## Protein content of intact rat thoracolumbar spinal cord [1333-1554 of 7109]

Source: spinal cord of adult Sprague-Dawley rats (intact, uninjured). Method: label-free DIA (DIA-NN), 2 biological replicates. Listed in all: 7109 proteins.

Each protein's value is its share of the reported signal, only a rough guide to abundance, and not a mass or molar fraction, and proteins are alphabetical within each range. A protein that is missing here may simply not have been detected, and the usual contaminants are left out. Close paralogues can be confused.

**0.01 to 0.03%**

| gene | protein id | name |
| --- | --- | --- |
| Aars1 | P50475 | Alanine--tRNA ligase, cytoplasmic |
| Aarsd1 | Q5XI97 | Alanyl-tRNA editing protein Aarsd1 |
| Abhd14b | Q6DGG1 | Putative protein-lysine deacylase ABHD14B |
| Acat1 | P17764 | Acetyl-CoA acetyltransferase, mitochondrial |
| Acot2 | O55171 | Acyl-coenzyme A thioesterase 2, mitochondrial |
| Acss1 | D3ZZN3 | Acetyl-coenzyme A synthetase |
| Adgrl2 | O88923 | Adhesion G protein-coupled receptor L2 |
| Agfg1 | Q4KLH5 | Arf-GAP domain and FG repeat-containing protein 1 |
| Ahcy | P10760 | Adenosylhomocysteinase |
| Akap12 | A0A8L2QEC9 | A-kinase anchoring protein 12 |
| Akt1 | P47196 | RAC-alpha serine/threonine-protein kinase |
| Aldh1a2 | Q63639 | Retinal dehydrogenase 2 |
| Amer2 | A0A0G2JWK6 | APC membrane recruitment protein 2 |
| Ampd2 | Q02356 | AMP deaminase 2 |
| Anln | A0A8I6AE50 | Anillin |
| Anxa1 | P07150 | Annexin A1 |
| Anxa4 | A6IAZ2 | Annexin |
| Appl2 | B4F779 | DCC-interacting protein 13-beta |
| Arfgef2 | Q7TSU1 | Brefeldin A-inhibited guanine nucleotide-exchange protein 2 |
| Arhgap23 | A0A8I6AMV0 | Rho GTPase activating protein 23 |
| Arhgap26 | A0A8I6AAB3 | Rho GTPase-activating protein 26 |
| Arhgef1 | A0A0G2JU01 | Rho guanine nucleotide exchange factor 1 |
| Arl3 | P37996 | ADP-ribosylation factor-like protein 3 |
| Arl8b | Q66HA6 | ADP-ribosylation factor-like protein 8B |
| Arpin | A0A8I5ZPJ3 | Arpin |
| Asrgl1 | Q8VI04 | Isoaspartyl peptidase/L-asparaginase |
| Atp2b2 | P11506 | Plasma membrane calcium-transporting ATPase 2 |
| Atp6v1f | P50408 | V-type proton ATPase subunit F |
| Avl9 | A0A8I5ZNY0 | AVL9 cell migration associated |
| Bcap31 | A0A0G2JXK2 | B-cell receptor-associated protein |
| Borcs7 | A0A8I5ZM67 | BLOC-1-related complex subunit 7 |
| Calu | G3V6S3 | Calumenin |
| Capg | Q6AYC4 | Macrophage-capping protein |
| Capzb | Q5XI32 | F-actin-capping protein subunit beta |
| Car14 | F7F6N9 | carbonic anhydrase |
| Carhsp1 | Q9WU49 | Calcium-regulated heat stable protein 1 |
| Cc2d1a | Q66HA5 | Coiled-coil and C2 domain-containing protein 1A |
| Ccdc51 | Q5PPN7 | Mitochondrial potassium channel |
| Cct4 | Q7TPB1 | T-complex protein 1 subunit delta |
| Cct6a | F7ELS2 | T-complex protein 1 subunit zeta |
| Cd180 | D3ZIP2 | CD180 antigen |
| Cd59 | P27274 | CD59 glycoprotein |
| Cd82 | O70352 | CD82 antigen |
| Cdh13 | Q8R490 | Cadherin-13 |
| Chchd2l3 | D3ZTR5 | Zinc finger BED-type containing 5 |
| Cit | E9PSL7 | Citron rho-interacting kinase |
| Clasp1 | F1LNQ9 | CLIP-associating protein 1 |
| Clcn6 | D4A3H5 | Chloride channel protein |
| Copa | A0A8I5ZNF1 | Coatomer subunit alpha |
| Copb1 | P23514 | Coatomer subunit beta |
| Cope | A0A8I6A9R8 | Coatomer subunit epsilon |
| Coq6 | Q68FU7 | Ubiquinone biosynthesis monooxygenase COQ6, mitochondrial |
| Crkl | Q5U2U2 | Crk-like protein |
| Crnkl1 | P63155 | Crooked neck-like protein 1 |
| Cryab | P23928 | Alpha-crystallin B chain |
| Ctsb | Q6IN22 | Cathepsin B |
| Cyb5b | P04166 | Cytochrome b5 type B |
| Cyb5r1 | Q5EB81 | NADH-cytochrome b5 reductase 1 |
| Cyfip2 | A0A0G2JT63 | Cytoplasmic FMR1-interacting protein |
| Dad1 | P61805 | Dolichyl-diphosphooligosaccharide--protein glycosyltransferase subunit DAD1 |
| Dars1 | P15178 | Aspartate--tRNA ligase, cytoplasmic |
| Dbnl | Q9JHL4 | Drebrin-like protein |
| Ddah2 | Q6MG60 | Putative hydrolase DDAH2 |
| Ddx17 | E9PT29 | RNA helicase |
| Ddx6 | D3ZD73 | Probable ATP-dependent RNA helicase DDX6 |
| Dglucy | A0A8I5ZU77 | D-glutamate cyclase, mitochondrial |
| Dnajb6 | A0A8I5ZT18 | DnaJ homolog subfamily B member 6 |
| Dnajc11 | A6IUF7 | DnaJ homolog subfamily C member 11 |
| Dnajc6 | A0A8I6AMT9 | Auxilin |
| Dnajc7 | A0A0G2K435 | DnaJ homolog subfamily C member 7 |
| Drp2 | Q9EPA0 | Dystrophin-related protein 2 |
| Eef1d | A0A8I6AQM3 | Elongation factor 1-delta |
| Eftud2 | F1LM66 | 116 kDa U5 small nuclear ribonucleoprotein component |
| Ehd2 | Q4V8H8 | EH domain-containing protein 2 |
| Eif3h | Q6P9U8 | Eukaryotic translation initiation factor 3 subunit H |
| Eif3i | B0BNA7 | Eukaryotic translation initiation factor 3 subunit I |
| Emd | Q6PCU4 | Emerin |
| Endod1 | D3ZIP8 | Endonuclease domain containing 1 |
| ENSRNOG00000062798 | A0A8I5ZMQ1 | Eukaryotic translation initiation factor 5 |
| Fam120b | A0A0G2K8J8 | Constitutive coactivator of peroxisome proliferator-activated receptor gamma |
| Fam98a | Q5FWT1 | Protein FAM98A |
| Fkbp1b | P97534 | Peptidyl-prolyl cis-trans isomerase FKBP1B |
| Fkbpl | Q6MG81 | FK506-binding protein-like |
| Flna | A0A8I5ZV49 | Filamin A |
| Folh1 | P70627 | Glutamate carboxypeptidase 2 |
| Foxred1 | D3ZEH2 | FAD-dependent oxidoreductase domain-containing protein 1 |
| G3bp2 | F7F5P9 | Ras GTPase-activating protein-binding protein 2 |
| G6pdx | P05370 | Glucose-6-phosphate 1-dehydrogenase |
| Gdap1 | D4A5X7 | Ganglioside-induced differentiation-associated protein 1 |
| Glrx3 | Q9JLZ1 | Glutaredoxin-3 |
| Gnaz | P19627 | Guanine nucleotide-binding protein G(z) subunit alpha |
| Gng4 | A0A8I6AF64 | Guanine nucleotide-binding protein subunit gamma |
| Golga4 | Q5U4E6 | Golgin subfamily A member 4 |
| Gphn | Q03555 | Gephyrin |
| Gpm6b | A0A0G2JZB8 | Glycoprotein m6b |
| Gpsm1 | Q9R080 | G-protein-signaling modulator 1 |
| Gpx1 | P04041 | Glutathione peroxidase 1 |
| Gstz1 | A0A0G2K6H2 | Maleylacetoacetate isomerase |
| Hapln2 | G3V8G6 | Hyaluronan and proteoglycan link protein 2 |
| Hebp2 | D3ZHC4 | Heme-binding protein 2 |
| Hip1 | G3V8Y8 | Huntingtin-interacting protein 1 |
| Hmox2 | P23711 | Heme oxygenase 2 |
| Hnrnpa1 | P04256 | Heterogeneous nuclear ribonucleoprotein A1 |
| Hsd17b10 | O70351 | 3-hydroxyacyl-CoA dehydrogenase type-2 |
| Hspa13 | O35162 | Heat shock 70 kDa protein 13 |
| Huwe1 | P51593 | E3 ubiquitin-protein ligase HUWE1 |
| Idh1 | P41562 | Isocitrate dehydrogenase [NADP] cytoplasmic |
| Ifit3 | Q6AYE7 | Interferon-induced protein with tetratricopeptide repeats 3 |
| Jam3 | Q68FQ2 | Junctional adhesion molecule C |
| Kcna2 | P63142 | Potassium voltage-gated channel subfamily A member 2 |
| Kif21a | A0A8I6A1X3 | Kinesin-like protein KIF21A |
| Klc4 | Q5PQM2 | Kinesin light chain 4 |
| Lamp5 | Q5PPI4 | Lysosome-associated membrane glycoprotein 5 |
| Lancl1 | Q9QX69 | Glutathione S-transferase LANCL1 |
| Lmnb2 | D3ZLC1 | Lamin B2 |
| Lrpprc | Q5SGE0 | Leucine-rich PPR motif-containing protein, mitochondrial |
| Lsm8 | A6IE42 | U6 snRNA-associated Sm-like protein LSm8 |
| Map9 | D3ZAG3 | Microtubule-associated protein 9 |
| Mat2a | P18298 | S-adenosylmethionine synthase isoform type-2 |
| Mecr | Q9Z311 | Enoyl-[acyl-carrier-protein] reductase, mitochondrial |
| Mfge8 | P70490 | Lactadherin |
| Mogs | O88941 | Mannosyl-oligosaccharide glucosidase |
| Mprip | A0A8I5ZXY0 | Myosin phosphatase Rho-interacting protein |
| Mrpl45 | A0A8I5ZTB9 | Large ribosomal subunit protein mL45 |
| Mrps28 | A0A0G2K8L9 | Mitochondrial ribosomal protein S28 |
| Mrps30 | A0A8I6AUY4 | Mitochondrial ribosomal protein S30 |
| Mthfd1l | B2GUZ3 | Monofunctional C1-tetrahydrofolate synthase, mitochondrial |
| Mtor | P42346 | Serine/threonine-protein kinase mTOR |
| Myo1d | Q63357 | Unconventional myosin-Id |
| Naaa | Q5KTC7 | N-acylethanolamine-hydrolyzing acid amidase |
| Napa | P54921 | Alpha-soluble NSF attachment protein |
| Naprt | Q6XQN1 | Nicotinate phosphoribosyltransferase |
| Ndufa12 | F1LXA0 | NADH dehydrogenase [ubiquinone] 1 alpha subcomplex subunit 12 |
| Ndufa7 | A9UMV9 | NADH dehydrogenase [ubiquinone] 1 alpha subcomplex subunit 7 |
| Ndufa8 | A0A0G2JVL6 | NADH dehydrogenase [ubiquinone] 1 alpha subcomplex subunit 8 |
| Ndufc2 | A6I691 | NADH dehydrogenase [ubiquinone] 1 subunit C2 |
| Nelfb | D4ACV0 | Negative elongation factor complex member B |
| Neo1 | P97603 | Neogenin |
| Nlrx1 | Q5FVQ8 | NLR family member X1 |
| Np4 | Q62714 | Defensin alpha 4 |
| Nsun2 | D4A3S8 | tRNA (cytosine(34)-C(5))-methyltransferase |
| Nup214 | D4ACK1 | Nuclear pore complex protein Nup214 |
| Nup98 | P49793 | Nuclear pore complex protein Nup98-Nup96 |
| Ociad1 | Q5XIG4 | OCIA domain-containing protein 1 |
| Osbp | D4A9D8 | Oxysterol-binding protein |
| P20759 | P20759 | Ig gamma-1 chain C region |
| Pa2g4 | Q6AYD3 | Proliferation-associated protein 2G4 |
| Pabpc1 | Q9EPH8 | Polyadenylate-binding protein 1 |
| Pcif1 | A0A8I5Y7T8 | mRNA (2'-O-methyladenosine-N(6)-)-methyltransferase |
| Pde1a | A0A8I6A416 | Phosphodiesterase |
| Pdhx | A0A0G2JZH8 | Dihydrolipoamide acetyltransferase component of pyruvate dehydrogenase complex |
| Pex14 | Q642G4 | Peroxisomal membrane protein PEX14 |
| Phlpp1 | F1LNC3 | protein-serine/threonine phosphatase |
| Pip4k2a | Q9R0I8 | Phosphatidylinositol 5-phosphate 4-kinase type-2 alpha |
| Pitpna | P16446 | Phosphatidylinositol transfer protein alpha isoform |
| Pkia | P63249 | cAMP-dependent protein kinase inhibitor alpha |
| Plcb4 | A0A8I5Y961 | 1-phosphatidylinositol 4,5-bisphosphate phosphodiesterase |
| Pnkd | D3ZXB0 | Probable thioesterase PNKD |
| Pnpla8 | D3ZRC4 | Calcium-independent phospholipase A2-gamma |
| Ppm1a | P20650 | Protein phosphatase 1A |
| Ppp1ca | P62138 | Serine/threonine-protein phosphatase PP1-alpha catalytic subunit |
| Prkaa1 | P54645 | 5'-AMP-activated protein kinase catalytic subunit alpha-1 |
| Prkcd | P09215 | Protein kinase C delta type |
| Prtn3 | A0A8I6ARE6 | Proteinase 3 |
| Psma1 | P18420 | Proteasome subunit alpha type-1 |
| Psma7 | A0A0G2K0W9 | Proteasome subunit alpha type |
| Psmb2 | P40307 | Proteasome subunit beta type-2 |
| Psmc3 | Q63569 | 26S proteasome regulatory subunit 6A |
| Psmd3 | A6HIT6 | 26S proteasome non-ATPase regulatory subunit 3 |
| Pten | O54857 | Phosphatidylinositol 3,4,5-trisphosphate 3-phosphatase and dual-specificity protein phosphatase PTEN |
| Ptpa | F7FF51 | Serine/threonine-protein phosphatase 2A activator |
| Rab21 | Q6AXT5 | Ras-related protein Rab-21 |
| Rabgef1 | A0A8I6ABA8 | Rab5 GDP/GTP exchange factor |
| Rapgef1 | A0A8I6A6H6 | CRK SH3-binding GNRP |
| Rbm10 | A0A0G2K3S6 | RNA binding motif protein 10 |
| Rimkla | D4A7C3 | N-acetylaspartylglutamate synthase |
| Rims3 | Q9JIR3 | Regulating synaptic membrane exocytosis protein 3 |
| Rnh1 | P29315 | Ribonuclease inhibitor |
| Rpl17 | P24049 | Large ribosomal subunit protein uL22 |
| Rpl18a | P62718 | Large ribosomal subunit protein eL20 |
| Rpl23al6 | A0A8I5ZV09 | Large ribosomal subunit protein uL23 |
| Rps19 | P17074 | Small ribosomal subunit protein eS19 |
| Rps21 | P05765 | Small ribosomal subunit protein eS21 |
| Rps25 | P62853 | Small ribosomal subunit protein eS25 |
| Rps3a | P49242 | Small ribosomal subunit protein eS1 |
| Rwdd1 | Q99ND9 | RWD domain-containing protein 1 |
| S100a16 | A6J6P2 | Protein S100-A16 |
| Sacm1l | Q9ES21 | Phosphatidylinositol-3-phosphatase SAC1 |
| Saraf | Q6AYN2 | Store-operated calcium entry-associated regulatory factor |
| Sardh | Q64380 | Sarcosine dehydrogenase, mitochondrial |
| Shoc2 | Q6AYI5 | Leucine-rich repeat protein SHOC-2 |
| Slc1a3 | P24942 | Excitatory amino acid transporter 1 |
| Slc25a11 | G3V6H5 | Mitochondrial 2-oxoglutarate/malate carrier protein |
| Slc25a25 | A0A8I6AFK8 | Solute carrier family 25 member 25 |
| Slc25a46 | Q5EB62 | Mitochondrial outer membrane protein SLC25A46 |
| Slc44a1 | A0A0G2K0P8 | Choline transporter-like protein |
| Slc4a10 | Q80ZA5 | Sodium-driven chloride bicarbonate exchanger |
| Sos1 | D4A3T0 | SOS Ras/Rac guanine nucleotide exchange factor 1 |
| Sptbn4 | A0A0G2K677 | Spectrin beta chain |
| Stk38l | A4GW50 | non-specific serine/threonine protein kinase |
| Stk39 | O88506 | STE20/SPS1-related proline-alanine-rich protein kinase |
| Stx8 | Q9Z2Q7 | Syntaxin-8 |
| Syt7 | A0A8L2QJI4 | Synaptotagmin-7 |
| Tbc1d10b | D3ZSY8 | TBC1 domain family, member 10b |
| Thnsl2 | Q5M7T9 | Threonine synthase-like 2 |
| Timm13 | P62076 | Mitochondrial import inner membrane translocase subunit Tim13 |
| Tmem132e | A0A096MJF9 | Transmembrane protein 132E |
| Tmx1 | A0A8I6A1Z5 | Thioredoxin-related transmembrane protein 1 |
| Tnik | A0A0G2K490 | non-specific serine/threonine protein kinase |
| Tpm4 | P09495 | Tropomyosin alpha-4 chain |
| Trappc4 | A0A0G2JSL2 | Trafficking protein particle complex subunit |
| Trio | F1M0Z1 | Triple functional domain protein |
| Uba3 | Q99MI7 | NEDD8-activating enzyme E1 catalytic subunit |
| Ube2k | A0A8I6A356 | Ubiquitin-conjugating enzyme E2 K |
| Ube3a | F1M7B8 | Ubiquitin-protein ligase E3A |
| Uqcrh | Q5M9I5 | Cytochrome b-c1 complex subunit 6, mitochondrial |
| Usp14 | A0A0G2JVV5 | Ubiquitin carboxyl-terminal hydrolase |
| Vcpip1 | Q8CF97 | Deubiquitinating protein VCPIP1 |
| Vps11 | D3ZTB4 | Vacuolar protein sorting-associated protein 11 homolog |
| Vps4b | A0A8I6GH80 | vesicle-fusing ATPase |
| Wdr91 | B2RYI0 | WD repeat-containing protein 91 |
| Xpot | A0A8I5ZT11 | Exportin-T |